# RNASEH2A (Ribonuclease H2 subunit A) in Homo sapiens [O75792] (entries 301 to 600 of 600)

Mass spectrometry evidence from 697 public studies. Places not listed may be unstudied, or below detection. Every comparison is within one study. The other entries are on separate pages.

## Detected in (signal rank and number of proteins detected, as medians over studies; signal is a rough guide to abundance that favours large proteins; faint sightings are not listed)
- pancreatic cancer cell lines	no. 2200 of 3500 (1 study)
- cultured breast cell line	no. 3200 of 6900 (1 study)
- A549-ACE2 cells (Homo sapiens with Severe acute respiratory syndrome-related coronavirus)	no. 2900 of 5700 (1 study)
- HFFF-TERT fibroblasts	no. 3200 of 6900 (2 studies, 2700 to 3700)
- MDA-MB-231-LM2 cells	no. 2900 of 5600 (1 study)
- A549 cells (Homo sapiens with Human adenovirus C serotype 5)	no. 2900 of 5600 (1 study)
- MCF-7 cells	no. 3100 of 6400 (17 studies, middle half 2300 to 3600)
- induced regulatory T cells	no. 2300 of 3500 (1 study)
- A673 cells	no. 3000 of 5900 (2 studies, 2400 to 3500)
- HK-2 cells (Homo sapiens with Severe acute respiratory syndrome coronavirus 2)	no. 2500 of 4300 (1 study)
- ERα-CALUX cells	no. 2700 of 4700 (1 study)
- teratoma	no. 2300 of 3400 (1 study)
- SK-N-SH cells (Homo sapiens with West Nile virus)	no. 2200 of 3200 (1 study)
- HFFF-TERT fibroblasts (Homo sapiens with Vaccinia virus)	no. 3300 of 6900 (2 studies, 2800 to 3700)
- IMR-32 cells	no. 2200 of 3200 (1 study)
- HEL cells	no. 2900 of 5500 (1 study)
- Caco-2 cells (Homo sapiens with Severe acute respiratory syndrome coronavirus 2)	no. 2800 of 5100 (4 studies, 2200 to 3200)
- pancreatic cancer cells	no. 3300 of 7000 (2 studies, 3000 to 3500)
- blood neutrophils	no. 2500 of 4100 (5 studies, 2000 to 3200)
- Ishikawa cells	no. 2900 of 5400 (2 studies, 2300 to 3500)
- BLM cells	no. 3500 of 7700 (1 study)
- brain microvascular endothelial cells	no. 3100 of 6300 (2 studies)
- Hep3B2.1-7 cells	no. 3200 of 6600 (1 study)
- activated CD4+ T cells	no. 2300 of 3400 (1 study)
- A-498 cells	no. 3400 of 7400 (1 study)
- iPSC-derived cardiomyocytes	no. 4200 of 11000 (1 study)
- WM239A cells	no. 3400 of 7200 (1 study)
- HUVEC	no. 3700 of 8500 (3 studies, 3600 to 4900)
- gastric cancer cell lines	no. 3500 of 7500 (1 study)
- KGN cells	no. 2400 of 3500 (1 study)
- SK-OV-3 cells	no. 2700 of 4400 (2 studies, 2000 to 3300)
- BT-474 cells	no. 3100 of 6100 (3 studies, 2800 to 3400)
- A431 cells	no. 3600 of 7900 (3 studies, 2500 to 3900)
- HepG2 cells	no. 3500 of 7700 (13 studies, middle half 2800 to 3900)
- 143B cells	no. 2700 of 4500 (1 study)
- glioma stem cells	no. 3700 of 8500 (2 studies, 3000 to 4400)
- imBMEP-A cells	no. 2400 of 3500 (1 study)
- HCT116 cells	no. 3300 of 6500 (20 studies, middle half 2600 to 3800)
- 22Rv1 cells	no. 3000 of 5600 (6 studies, 1800 to 3700)
- lung	no. 4000 of 9800 (2 studies, 3800 to 4300)
- breast tumor	no. 3300 of 6700 (1 study)
- SCC13 cells	no. 2700 of 4400 (1 study)
- WaGa cells (Homo sapiens with Merkel cell polyomavirus)	no. 2600 of 4200 (1 study)
- LM3 cells	no. 3000 of 5300 (1 study)
- colon organoids	no. 3600 of 7500 (1 study)
- pericytes	no. 3300 of 6500 (1 study)
- GAMG cells	no. 3400 of 7000 (2 studies, 2800 to 4100)
- iPSC-derived neuronal cells	no. 3600 of 7600 (1 study)
- colon	no. 3200 of 5800 (2 studies, 2200 to 4100)
- monocyte-derived macrophages	no. 3100 of 5700 (3 studies, 2700 to 3700)
- pancreatic neuroendocrine neoplasm	no. 3500 of 7000 (1 study)
- low-grade serous ovarian carcinoma cell lines	no. 3100 of 5500 (1 study)
- iPSC-derived midbrain progenitor cells	no. 3400 of 6700 (1 study)
- SK-MEL-239 cells	no. 2900 of 4700 (1 study)
- dermal microvascular endothelial cells	no. 3400 of 6500 (1 study)
- ovarian tumor	no. 3800 of 8100 (2 studies, 3600 to 4000)
- lentoid bodies	no. 3900 of 8700 (1 study)
- KM12 cells	no. 3500 of 6700 (1 study)
- ARPE-19 cells	no. 3400 of 6600 (2 studies, 2800 to 4100)
- skin	no. 3000 of 5100 (2 studies, 2800 to 3200)
- KYSE-270 cells	no. 3900 of 8300 (1 study)
- iPSC-derived cardiomyocyte differentiation culture	no. 2800 of 4400 (1 study)
- U-87 MG cells	no. 3800 of 7900 (2 studies, 3500 to 4100)
- retinal pigment epithelium	no. 3600 of 7100 (1 study)
- BT-549 cells	no. 3700 of 7200 (2 studies, 3500 to 3800)
- differentiated neural progenitor cells	no. 3300 of 5900 (1 study)
- IMR-90 cells	no. 3700 of 7500 (1 study)
- Ewing sarcoma xenograft tumors (Homo sapiens with Mus musculus)	no. 3200 of 5600 (1 study)
- SK-N-BE(2)-C cells	no. 3000 of 4700 (1 study)
- lung tumor	no. 3600 of 6800 (2 studies, 3200 to 4000)
- luminal progenitor cells	no. 3300 of 5800 (1 study)
- iPSC-derived microglia	no. 3500 of 6500 (1 study)
- N/TERT keratinocytes	no. 3000 of 4700 (1 study)
- brain organoids (Homo sapiens with Oropouche virus)	no. 3200 of 5200 (1 study)
- NCI-H1975 cells	no. 3900 of 7900 (1 study)
- embryoid bodies	no. 3800 of 7200 (1 study)
- tumor	no. 3500 of 6200 (1 study)
- iPSC-derived macrophages	no. 4300 of 9100 (1 study)
- NCI-H2030 cells	no. 3500 of 6200 (1 study)
- mesenchymal stem cells	no. 3800 of 7200 (2 studies, 3200 to 4400)
- MCF10A cells	no. 3800 of 7300 (4 studies, 3400 to 4600)
- microglia	no. 3800 of 7200 (1 study)
- pleura	no. 3300 of 5500 (1 study)
- HFFF-TERT fibroblasts (Homo sapiens with Human betaherpesvirus 5)	no. 3800 of 7000 (2 studies, 3500 to 4000)
- HMC3 cells	no. 4000 of 8100 (2 studies, 3000 to 5100)
- Capan-2 cells	no. 3200 of 4900 (1 study)
- bladder cancer cell lines	no. 3200 of 4900 (1 study)
- T47D cells	no. 3500 of 5900 (3 studies, 3400 to 3500)
- skin fibroblasts	no. 3400 of 5700 (3 studies, 2600 to 4300)
- SK-BR-3 cells	no. 3400 of 5600 (1 study)
- HFFF2 cells	no. 3700 of 6700 (1 study)
- KM12C cells	no. 3700 of 6800 (1 study)
- pluripotent stem cells	no. 3400 of 5600 (1 study)
- HT-1080 cells	no. 4200 of 8500 (2 studies, 3200 to 5200)
- colon cancer cells	no. 3600 of 6100 (1 study)
- LPS141 cells	no. 3700 of 6600 (1 study)
- ovarian clear cell carcinoma cells	no. 3600 of 6100 (1 study)
- ES-2 cells	no. 3200 of 4800 (1 study)
- VCaP cells	no. 3900 of 7100 (1 study)
- brain endothelial cells	no. 4400 of 8500 (1 study)
- granulosa cells	no. 3600 of 5700 (1 study)
- SUM159PT cells	no. 3600 of 5600 (5 studies, 2500 to 3800)
- cerebral organoids	no. 4200 of 7500 (3 studies, 3400 to 4200)
- Calu-3 cells (Homo sapiens with Severe acute respiratory syndrome coronavirus 2)	no. 4200 of 7400 (3 studies, 4100 to 5000)
- pancreas	no. 3500 of 5400 (2 studies, 3100 to 4000)
- Huh7 cells (Homo sapiens with SARS coronavirus)	no. 3900 of 6500 (1 study)
- fibroblasts (Homo sapiens with Human betaherpesvirus 5)	no. 4000 of 6900 (1 study)
- VL-17A cells	no. 3800 of 6100 (1 study)
- foreskin fibroblasts	no. 4200 of 7200 (1 study)
- HPNE cells	no. 3400 of 4900 (1 study)
- mammary xenograft tumor (Homo sapiens with Mus musculus)	no. 4500 of 8100 (1 study)
- HPAC cells	no. 3900 of 6100 (1 study)
- TIG-3 cells	no. 4100 of 6700 (1 study)
- colorectal cancer organoids	no. 4000 of 6200 (1 study)
- KM12SM cells	no. 4100 of 6700 (1 study)
- iPSC-derived cardiac cells	no. 4200 of 6800 (1 study)
- OE33 cells	no. 3800 of 5500 (1 study)
- A375R cells	no. 3800 of 5600 (1 study)
- Hs 578T cells	no. 3800 of 5500 (1 study)
- pancreatic tumor	no. 4700 of 8200 (2 studies, 4100 to 5300)
- GSC456 glioblastoma stem cells	no. 4300 of 7000 (1 study)
- PEO1 cells	no. 4100 of 6300 (1 study)
- OV81.2 cells	no. 4400 of 7200 (1 study)
- endothelial colony forming cells	no. 4800 of 8300 (1 study)
- Calu-3 cells	no. 4600 of 7400 (2 studies, 4200 to 4900)
- colon goblet cells	no. 4300 of 6800 (1 study)
- iPSC-derived astrocytes (Homo sapiens with JC polyomavirus)	no. 4600 of 7600 (1 study)
- aortic endothelial cells	no. 4900 of 8600 (1 study)
- K029A cells	no. 4300 of 6600 (1 study)
- kidney endothelial cells	no. 4900 of 8500 (1 study)
- Huh7 cells (Homo sapiens with MERS coronavirus)	no. 4400 of 6900 (1 study)
- D283 Med cells	no. 5300 of 9600 (1 study)
- placenta barrier model	no. 4600 of 7200 (1 study)
- urothelial cells	no. 4800 of 7500 (1 study)
- urothelial cells (Homo sapiens with BK polyomavirus)	no. 4800 of 7500 (1 study)
- lung endothelial cells	no. 5100 of 8500 (1 study)
- renal proximal tubular epithelial cells (Homo sapiens with BK polyomavirus)	no. 5000 of 7500 (1 study)
- cardiac endothelial cells	no. 5400 of 8400 (1 study)
- cholangiocytes	no. 5100 of 7500 (1 study)
- renal proximal tubular epithelial cells	no. 5200 of 7500 (1 study)
- liver endothelial cells	no. 5600 of 8400 (1 study)
- BT-20 cells	no. 5500 of 8100 (1 study)
- iPSC-derived neural cells	no. 5800 of 8300 (1 study)
- head and neck squamous cell carcinoma tumor	no. 6100 of 9200 (1 study)
- kidney tubular epithelial cells	no. 6300 of 9200 (1 study)

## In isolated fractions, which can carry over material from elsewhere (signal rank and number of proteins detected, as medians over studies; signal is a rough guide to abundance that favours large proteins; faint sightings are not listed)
- HL-60 cells, nucleus	no. 490 of 1900 (1 study)
- AMO-1 cells, cell surface	no. 610 of 2200 (1 study)
- HEK293 cells, soluble fraction	no. 920 of 4300 (1 study)
- Jurkat cells, extracellular vesicles	no. 900 of 4100 (2 studies, 590 to 1200)
- BLaER1 cells, chromatin	no. 1000 of 4800 (1 study)
- HEK293 cells, cytosol	no. 1000 of 3500 (1 study)
- HEK293F cells, cytoplasm	no. 1600 of 5700 (1 study)

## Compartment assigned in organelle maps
- nucleus	NCI-H1568 cells, NCI-H2009 cells
- cytosol (UniProt gives nucleus)	A549 cells

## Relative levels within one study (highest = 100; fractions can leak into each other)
- haematopoietic and lymphoid cancer cell lines 100, large intestine cancer cell lines 38, urinary tract cancer cells 35, skin cancer cell lines 33, down to pleura cancer cell lines 17
- embryonic stem cells 100, embryoid bodies 77, foreskin fibroblasts 57
- embryonic stem cells 100, embryoid bodies 92, foreskin fibroblasts 57
- ML-2 cells 100, THP-1 cells 96, OCI-AML2 cells 91, OCI-AML5 cells 91, down to SD-1 cells 31
- COR-L24 cells 100, SU.86.86 cells 89, TT cells 68, KYSE-270 cells 44
- Jurkat cells 100, HEK293T cells 33, SK-N-AS cells 23, CAL-33 cells 21
- HLE cells 100, SNU-387 cells 92, HLF cells 85, SNU-182 cells 77, down to Hep3B cells 31
- Jurkat cells 100, SK-MEL-147 cells 32, K562 cells 32, SK-MEL-2 cells 26, down to NCI-H1975 cells 20
- Panc 10.05 cells 100, MIA PaCa-2 cells 71, AsPC-1 cells 68, PANC-1 cells 61, down to HPAC cells 28
- Jurkat cells 100, K562 cells 36, HEK293 cells 35, LNCaP cells 32, down to HepG2 cells 7
- HLE cells 100, SNU-387 cells 91, HLF cells 85, SNU-182 cells 77, down to Hep3B cells 31
- NOMO-1 cells 100, MOLM-16 cells 55, K562 cells 29

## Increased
- human A549 lung carcinoma cells | PRDX6 knockdown vs control siRNA | 3.6-fold (n=3)
- human A549 lung carcinoma cells | PRDX6 knockdown vs control siRNA, both with 4 Gy ionizing radiation | quantified only in PRDX6 KD + radiation (n=3)
- human pluripotent stem cell-derived cardiac organoids | directed maturation protocol vs serum-free protocol | 1.6-fold (n=4)
- colon tissue from colorectal cancer patients | colorectal cancer tumor vs adjacent normal tissue | 1.6-fold (n=45)
- mitochondria isolated from human HEK293 cells | MG132 vs untreated, in wild type | 1.7-fold (n=3)
- human HEK293T cells | MG132 vs DMSO in complete medium | 1.5-fold (n=4)
- human HEK293T cells | MG132 vs DMSO in cysteine-free medium | 1.9-fold (n=4)
- human Huh7.5 hepatoma cells transduced with lentivirus | dengue virus 2 infection vs mock, in empty-vector control cells | quantified only in control DENV (n=5)
- H9 human embryonic stem cells differentiating into induced neurons by NGN2 induction | day 2 vs day 0 of neuronal differentiation | 1.4-fold (n=2)
- H9 human embryonic stem cells differentiating into induced neurons by NGN2 induction | day 4 vs day 0 of neuronal differentiation | 1.3-fold (n=2)
- H9 human embryonic stem cells differentiating into induced neurons by NGN2 induction | day 8 vs day 0 of neuronal differentiation | 1.4-fold (n=2)
- H9 human embryonic stem cells differentiating into induced neurons by NGN2 induction | day 10 vs day 0 of neuronal differentiation | 1.4-fold (n=2); this study has 2 more such comparisons
- human induced pluripotent stem cells 201B7 vs human dermal fibroblasts HDF1388 in culture | iPSC 201B7 vs parental dermal fibroblasts | 4.3-fold (n=3)
- human induced pluripotent stem cells differentiated into keratinocytes in culture | passage 0 vs day 17 of differentiation | 1.7-fold (n=5)
- human K029A melanoma cells | chronic BRAF-inhibitor resistant vs parental, both DMSO-treated | 1.9-fold (n=3)
- liver tissue from patients with hepatocellular carcinoma | hepatocellular carcinoma tumor vs adjacent non-tumor tissue | 1.6-fold (n=124)
- human LNCaP prostate cancer cells vs human RWPE-1 benign prostate epithelial cells | LNCaP prostate cancer cells vs benign RWPE-1 cells, both in MEM | 1.6-fold (n=3)
- early-stage non-small cell lung cancer tumours | large cell neuroendocrine carcinoma vs adenocarcinoma | 1.4-fold (n=10)
- human OE33 oesophageal adenocarcinoma cells | radioresistant OE33R vs parental radiosensitive OE33P | 1.5-fold (n=4)
- human high-grade serous ovarian cancer cells | BCL2 inhibitor (72 h) vs DMSO | 2.4-fold (n=3)
- human PaTu-8902 pancreatic cancer cells | 5 uM brequinar (7 days) vs DMSO | 1.7-fold (n=3)
- laser-microdissected cells from formalin-fixed prostate tissue of a patient with signet ring cell carcinoma | signet ring carcinoma cells vs non-cancerous epithelial cells | 1.8-fold (n=3)
- human induced pluripotent stem cell-derived retinal pigment epithelium monolayers | 48 h after enzymatic dissociation vs undissociated monolayer | 1.4-fold (n=3)
- human SUM159 breast cancer cells | MZ1-resistant vs parental | 2-fold (n=4)

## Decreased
- human 1BR3-hTERT immortalized fibroblasts | 6 Gy irradiation (48 h) vs untreated, in PBRM1 knockout cells | 2.2-fold (n=2)
- human A375 melanoma cells | CR-1-31-B (10 nM, 36 h) vs DMSO | 1.6-fold (n=4)
- human A549 lung adenocarcinoma cells | bleomycin (60 ug/mL, 72 h) vs DMSO control | 2.2-fold (n=5)
- human A549 lung carcinoma cells | cisplatin vs dimethylformamide vehicle | 1.8-fold (n=5)
- primary B cells isolated from human peripheral blood and cultured | EBV infection (2 days) vs uninfected | 1.4-fold (n=3)
- primary B cells isolated from human peripheral blood and cultured | EBV infection (28 days) vs uninfected | 1.4-fold (n=3)
- human BT474 breast cancer cells | 20 µM E2 vs untreated | 1.5-fold (n=4)
- human CHLA-10 Ewing sarcoma cells with doxycycline-inducible EWSR1-FLI1 shRNA | doxycycline-induced EWSR1-FLI1 knockdown vs untreated | 1.8-fold (n=3)
- differentiated epithelial cells of human colon organoids grown in vitro vs stem cells of human colon organoids grown in vitro | differentiated cells vs stem cells | 1.6-fold (n=3)
- 10-week cortical organoids differentiated from human induced pluripotent stem cells vs human induced pluripotent stem cells (UCLiOO017-A-1 line) | cortical organoids (IDMA medium) vs undifferentiated iPSCs | 7.7-fold (n=3)
- 10-week cortical organoids differentiated from human induced pluripotent stem cells vs human induced pluripotent stem cells (UCLiOO017-A-1 line) | cortical organoids (BrainPhys medium) vs undifferentiated iPSCs | 11-fold (n=3)
- human neural stem cells differentiated in culture for 14 days vs human neural stem cells in culture | 14 days of differentiation (PBS) vs undifferentiated | 1.6-fold (n=3)
- adipocytes differentiated in culture from stromal vascular fraction cells of human subcutaneous adipose tissue | rosiglitazone vs solvent control | 2.5-fold (n=7)
- embryoid bodies differentiated from human H9 embryonic stem cells vs human H9 embryonic stem cells | embryoid body differentiation vs undifferentiated stem cells | 1.3-fold (n=3)
- human EW-22 Ewing sarcoma cells with doxycycline-inducible EWSR1-FLI1 shRNA | doxycycline-induced EWSR1-FLI1 knockdown vs untreated | 1.5-fold (n=3)
- microdissected parenchymal regions of pancreas from pancreatic ductal adenocarcinoma patients | neoplastic parenchyma vs histologically healthy acinar parenchyma | 2.2-fold (n=9)
- human HCC827 lung adenocarcinoma cells | gefitinib-resistant HCC827/GR vs parental HCC827 | 3.1-fold (n=3)
- human HEK293T cells | cPDS vs untreated | 1.5-fold (n=5)
- human hTERT RPE-1 retinal pigment epithelial cells | ionizing radiation-induced senescence vs proliferating cells | 6.4-fold (n=4)
- NP-40-insoluble fraction of human IMR90 lung fibroblasts | replicative senescent vs proliferative | 1.9-fold (n=4)
- NP-40-insoluble fraction of human IMR90 lung fibroblasts | replicative senescent vs proliferative, both ATP-supplemented | 1.7-fold (n=4)
- NP-40-soluble fraction of human IMR90 lung fibroblasts | replicative senescent vs proliferative | 1.7-fold (n=4)
- NP-40-soluble fraction of human IMR90 lung fibroblasts | replicative senescent vs proliferative, both ATP-supplemented | 1.7-fold (n=4)
- total lysate of human IMR90 lung fibroblasts | replicative senescent vs proliferative | 2-fold (n=4)
- proliferative early-passage human IMR90 lung fibroblasts | Inflachromene (5 days) vs untreated | 5-fold (n=3)
- proliferative early-passage human IMR90 lung fibroblasts | serum starvation (0.01% FBS, 1 day) vs complete medium | 2.8-fold (n=3)
- human IMR90 lung fibroblasts | replicative senescence vs proliferative cells | 1.5-fold (n=4)
- induced hepatocytes differentiated from human iPSCs in culture vs human induced pluripotent stem cells | induced hepatocytes vs iPSCs, both control | quantified only in iPSC control (n=5)
- human hiPSC-derived Ngn2-induced neurons vs human hiPSCs | Ngn2-induced neurons (18 days) vs hiPSCs | 2.9-fold (n=2)
- human iPSC-derived NGN2-induced glial-free excitatory neurons (igNeurons) differentiated from iPSCs | 9 days of differentiation vs undifferentiated iPSCs | 6.2-fold (n=3)
- human iPSC-derived NGN2-induced glial-free excitatory neurons (igNeurons) differentiated from iPSCs | day 40 neurons vs undifferentiated iPSCs | quantified only in iPSC day 0 (n=3)
- human iPSC-derived cells carrying doxycycline-inducible NGN2, cultured feeder-free | day 7 of neuronal induction vs undifferentiated iPSCs | 3.9-fold (n=3)
- human iPSC-derived cells carrying doxycycline-inducible NGN2, cultured feeder-free | day 14 of neuronal induction vs undifferentiated iPSCs | 4.1-fold (n=3)
- human iPSC-derived endothelial cells vs human induced pluripotent stem cells | iPSC-derived endothelial cells (day 21) vs undifferentiated iPSCs | 6.4-fold (n=3)
- human induced pluripotent stem cells differentiated into keratinocytes in culture | day 17 of differentiation vs day 0 | 2.2-fold (n=5)
- human KOLF2.1J iPSCs differentiated into neurons in culture | day 7 of neuronal differentiation vs undifferentiated iPSCs | 4.5-fold (n=5)
- human KOLF2.1J iPSCs differentiated into neurons in culture | day 10 of neuronal differentiation vs undifferentiated iPSCs | 4.4-fold (n=5)
- human KOLF2.1J iPSCs differentiated into neurons in culture | day 14 of neuronal differentiation vs undifferentiated iPSCs | 5.4-fold (n=5)
- human KOLF2.1J iPSCs differentiated into neurons in culture | day 21 of neuronal differentiation vs undifferentiated iPSCs | 5.6-fold (n=5)
- human KOLF2.1J iPSCs differentiated into neurons in culture | day 28 of neuronal differentiation vs undifferentiated iPSCs | 9.2-fold (n=5)
- human NGN3-inducible iPSC-derived neurons (NGN3m line) differentiated in culture | day 5 vs day 0 of doxycycline-induced NGN3 differentiation | 2.2-fold (n=3)
- human NGN3-inducible iPSC-derived neurons (NGN3m line) differentiated in culture | day 5 vs day 3 of doxycycline-induced NGN3 differentiation | 3.1-fold (n=3)
- human Ff-I01 iPSCs differentiated into hepatocyte-like cells in 2D culture | day 4 of differentiation vs day 0 iPSCs | 1.9-fold (n=2)
- human Ff-I01 iPSCs differentiated into hepatocyte-like cells in 2D culture | day 7 of differentiation vs day 0 iPSCs | 3-fold (n=3)
- human Ff-I01 iPSCs differentiated into hepatocyte-like cells in 2D culture | day 9 of differentiation vs day 0 iPSCs | 2.5-fold (n=3)
- human Ff-I01 iPSCs differentiated into hepatocyte-like cells in 2D culture | day 11 of differentiation vs day 0 iPSCs | 3.5-fold (n=3); this study has 3 more such comparisons
- human jejunal enteroids derived from adult stem cells | apical-out suspension culture vs Matrigel culture, both in differentiation medium for 6 days | quantified only in Matrigel enteroids (n=4)
- human K029A melanoma cells | pitavastatin (24 h) vs DMSO, in BRAF-inhibitor resistant cells | 1.4-fold (n=3)
- immortalized human KM155C25 skeletal muscle satellite cells | differentiation day 2 (48 h) vs proliferating myoblasts (day -1) | 1.3-fold (n=3)
- immortalized human KM155C25 skeletal muscle satellite cells | differentiation day 3 (72 h) vs proliferating myoblasts (day -1) | 1.4-fold (n=3)
- immortalized human KM155C25 skeletal muscle satellite cells | differentiation day 4 (96 h) vs proliferating myoblasts (day -1) | 1.4-fold (n=3)
- human LNCaP cells grown in charcoal-stripped serum medium | 10 nM R1881 vs ethanol vehicle | 2.7-fold (n=3)
- human LUHMES cells differentiated towards neurons in culture | day 15 of differentiation vs day 0, wild type | 2.1-fold (n=3)
- monocyte-derived myeloid cells from healthy human blood donors vs monocytes from healthy human blood donors | M1 macrophages vs monocytes | 2.6-fold (n=3)
- monocyte-derived myeloid cells from healthy human blood donors vs monocytes from healthy human blood donors | M2 macrophages vs monocytes | 5.8-fold (n=3)
- human MCF-7 breast cancer cells | FGF2 (24 h) vs control | 2-fold (n=3)
- human MCF-7 breast cancer cells | FGF4 (24 h) vs control | 2.2-fold (n=3)
- human MDA-MB-231 breast cancer cells | palbociclib (7 days) vs DMSO, in serum-containing medium | 2.8-fold (n=2)
- human MDA-MB-231 breast cancer cells | palbociclib (7 days) vs DMSO, serum-free medium for the last 24 h | 2.5-fold (n=3)
- serum-free culture medium of human MDA-MB-231 breast cancer cells | palbociclib (7 days) vs DMSO | 1.8-fold (n=3)
- human MDA-MB-435 cells | CPYPP (10 µM, 24 h) vs untreated | 1.8-fold (n=2)
- human MHH-ES-1 Ewing sarcoma cells with doxycycline-inducible EWSR1-FLI1 shRNA | doxycycline-induced EWSR1-FLI1 knockdown vs untreated | 1.8-fold (n=3)
- human MO3.13 oligodendroglial cell line | PMA vs untreated | 1.7-fold (n=3)
- human OMM2.5 uveal melanoma cells expressing Cas9 with a doxycycline-inducible CDS2 sgRNA | doxycycline-induced CDS2 knockout vs DMSO vehicle | 1.3-fold (n=3)
- pancreatic cells differentiated in vitro from human embryonic stem cell line HUES8 | day 59 duct-like organoids vs day 13 pancreatic progenitors | 2-fold (n=3)
- human PC3 cells | compound T (48 h) vs DMSO | 1.7-fold (n=3)
- human RD-ES Ewing sarcoma cells with doxycycline-inducible EWSR1-FLI1 shRNA | doxycycline-induced EWSR1-FLI1 knockdown vs untreated | 1.8-fold (n=3)
- human ReNcell neural stem cells differentiated into neurons | day 3 vs day 0 of neuronal induction, 2D culture | 2.1-fold (n=2)
- human ReNcell neural stem cells differentiated into neurons | day 8 vs day 0 of neuronal induction, 2D culture | 3.1-fold (n=2)
- human ReNcell neural stem cells differentiated into neurons | day 18 vs day 0 of neuronal induction, 2D culture | 2.8-fold (n=2)
- human ReNcell neural stem cells differentiated into neurons | day 3 vs day 0 of neuronal induction, 3D culture | 2.2-fold (n=2); this study has 2 more such comparisons
- human RPE1 cells arrested in G1 with palbociclib | palbociclib 6 days vs 2 days | 1.3-fold (n=3)
- human SH-SY5Y neuroblastoma cells | FT671 vs DMSO, undifferentiated | 1.7-fold (n=3)
- human SH-SY5Y neuroblastoma cells | retinoic acid in 10% FBS for 6 days vs undifferentiated | 1.8-fold (n=3)
- human SH-SY5Y neuroblastoma cells | retinoic acid then retinoic acid plus TPA in 10% FBS for 6 days vs undifferentiated | 1.7-fold (n=3)
- human SH-SY5Y neuroblastoma cells | differentiation for 10 days vs undifferentiated, wild type | 2.3-fold (n=3)
- patient-derived SU-DIPGXIII diffuse midline glioma cells | FB23-2 (8 µM, 24 h) vs DMSO | quantified only in DMSO control (n=3)
- in vitro stimulated primary human T cells | chronic vs acute stimulation at day 8 | 2.1-fold (n=3)
- PMA-differentiated human THP-1 macrophages vs human THP-1 cells | PMA-differentiated M0 macrophages vs undifferentiated THP-1 monocytes | 4.9-fold (n=3)
- human UM-Chor1 chordoma cells expressing Cas9 | TBXT-inhibiting DARPin D4 vs control DARPin E3_5, both with non-targeting sgRNA | 1.6-fold (n=3)
- human WaGa Merkel cell carcinoma cells | TA shRNA knockdown vs wild type (10 days) | 1.8-fold (n=3)

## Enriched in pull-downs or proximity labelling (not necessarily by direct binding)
- GFP-Trap pull-downs from human HEK293 cells overexpressing EGFP-tagged constructs | EGFP-MAST1 truncation mast27 pull-down vs EGFP alone | 390-fold (n=3)
- GFP-Trap pull-downs from human HEK293 cells overexpressing EGFP-tagged constructs | EGFP-MAST1 truncation mast116 pull-down vs EGFP alone | 520-fold (n=3)
- GFP-Trap pull-downs from human HEK293 cells overexpressing EGFP-tagged constructs | EGFP-MAST1 truncation mast168 pull-down vs EGFP alone | 740-fold (n=3)
- pull-downs with recombinant AMP-Rlig1 from lysates of human HEK293 Rlig1-knockout cells vs pull-downs with beads alone from lysates of human HEK293 Rlig1-knockout cells | AMP-Rlig1 pull-down vs bead control, unstressed cells | quantified only in AMP-Rlig1 (n=3)
- pull-downs with recombinant AMP-Rlig1 from lysates of human HEK293 Rlig1-knockout cells vs pull-downs with beads alone from lysates of human HEK293 Rlig1-knockout cells | AMP-Rlig1 pull-down vs bead control, menadione-treated cells | 8.4-fold (n=3)
- RIME pull-downs from human OCI-Ly7 lymphoma cells | anti-PCGF6 pull-down vs rabbit IgG, DMSO-treated cells | 53-fold (n=4)
- nucleic acid affinity pull-downs from lysates of human THP-1 cells | RNA:ISD hybrid vs single-stranded ISD DNA | quantified only in RNA:DNA hybrid (n=3)

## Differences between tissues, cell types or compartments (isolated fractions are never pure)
- Homo sapiens | cancer-associated fibroblasts vs cancer cell lines | 2.4-fold lower (n=3)
- Homo sapiens CD4+ T cells | nucleus vs cytosol, resting cells | 2.7-fold lower (n=3)
- Homo sapiens CD4+ T cells | membrane/organelle fraction vs cytosol, resting cells | 1.6-fold lower (n=3)
- Homo sapiens | fibroblasts vs iPSCs | 1.3-fold lower (n=3)
- Homo sapiens | foreskin fibroblasts vs H9 embryonic stem cells | 1.8-fold lower (n=3)
- Homo sapiens | foreskin fibroblasts vs HS980 embryonic stem cells | 1.8-fold lower (n=3)
- Homo sapiens | immortalized HCMEC/D3 cells vs primary HBMVEC | 1.6-fold higher (n=3)
- Homo sapiens | HCT116 vs HCT15 cells, both with BSA vehicle | 1.7-fold lower (n=6)
- human HEK293T cells expressing cleavable epitope-tagged REEP5 | microsomes vs cell lysate | 1.5-fold lower (n=3)
- Homo sapiens | HepG2 cells vs PH5CH hepatocytes | 1.7-fold lower (n=3)
- Homo sapiens | HUVECs vs iPSCs | 4-fold lower (n=3)
- Homo sapiens | hiPS cells vs HEK293 cells, both carrying inducible KRAB-dCas9 | 2.6-fold lower (n=3)
- human neural stem cells | nucleus vs cytosol | 1.6-fold lower (n=4)
- Homo sapiens | hSYN1::dTomato+ neurons vs SOX2::EGFP+ progenitors at day 40 | 2-fold lower (n=3)
- Homo sapiens | hSYN1::dTomato+ neurons vs SOX2::EGFP+ progenitors at day 60 | 1.8-fold lower (n=3)
- Homo sapiens | hSYN1::dTomato+ neurons vs SOX2::EGFP+ progenitors at day 90 | 1.7-fold lower (n=3)
- Homo sapiens | hSYN1::dTomato+ neurons vs SOX2::EGFP+ progenitors at day 120 | 2-fold lower (n=3)

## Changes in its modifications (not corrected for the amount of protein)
- S277 phosphorylation (O75792): human HaCaT cells | 10% serum (10 min) vs untreated | 99-fold higher (n=4)
- S277 phosphorylation (O75792): human PANC-1 pancreatic carcinoma cells | vvDD-IL2 vaccinia virus infection vs mock | 1.8-fold higher (n=4)
- S298 phosphorylation (O75792): human retinal pigment epithelial cells | okadaic acid vs untreated | 2-fold higher (n=3)
- S298 phosphorylation (O75792): human RPE-1 retinal pigment epithelial cells | DYRK1A(WT)-SFB overexpression vs parental | 1.6-fold lower (n=4)
- S298 phosphorylation (O75792): human RPE-1 retinal pigment epithelial cells | kinase-dead DYRK1A(K188R)-SFB vs wild-type DYRK1A-SFB overexpression | 1.4-fold higher (n=4)